# Polar metabolites in whole wandering third-instar Drosophila melanogaster larvae on standard diet (HILIC, negative mode)

Whole wandering third-instar larvae from a control line carrying only the ubiquitous daughterless-GAL4 driver were raised on standard food. Methanol extracts were loaded by protein content. Organic acids, sugars, sugar phosphates and nucleotides were measured by hydrophilic interaction chromatography with negative-mode mass spectrometry.

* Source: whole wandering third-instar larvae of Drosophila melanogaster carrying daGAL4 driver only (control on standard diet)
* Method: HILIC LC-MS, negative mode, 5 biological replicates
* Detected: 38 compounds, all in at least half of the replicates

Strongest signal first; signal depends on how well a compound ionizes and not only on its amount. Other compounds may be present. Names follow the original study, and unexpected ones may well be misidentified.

rank	compound
1	Glutamine
2	Malic acid
3	2-Hydroxyglutaric acid
4	Gluconic acid
5	Glutamic acid
6	Glucose
7	Citric acid
8	Asparagine
9	Hexose phosphate
10	Aspartic acid
11	Lactic acid
12	Succinic acid
13	myo-Inositol
14	Uridine
15	Phosphoric acid
16	Glycerol 3-phosphate
17	Pyroglutamic acid
18	2-Oxoglutaric acid
19	Uric acid
20	Uracil
21	Sedoheptulose 7-phosphate
22	Pantothenic acid
23	Phosphoethanolamine
24	Ribose
25	Serine
26	Glucuronic acid
27	Ribose 5-phosphate
28	Fructose
29	trans-Aconitic acid
30	Xanthine
31	N-Acetylglucosamine 6-phosphate
32	ADP
33	UDP-N-acetylglucosamine
34	Argininosuccinic acid
35	GMP
36	3-Phosphoglyceric acid
37	UMP
38	IMP

Glutamine, malic acid and 2-hydroxyglutaric acid are among the strongest signals. Drosophila larvae are known to accumulate L-2-hydroxyglutarate through lactate dehydrogenase, though this method does not separate the two enantiomers. Whole larvae include gut contents, which may contribute dietary compounds such as gluconic acid.